PA 35:2

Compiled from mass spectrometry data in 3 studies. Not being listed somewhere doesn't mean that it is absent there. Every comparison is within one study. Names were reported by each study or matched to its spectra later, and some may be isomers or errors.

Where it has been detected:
prostate (Homo sapiens): 1 study
sciatic nerve (Mus musculus): 1 study
kidney (Mus musculus): 1 study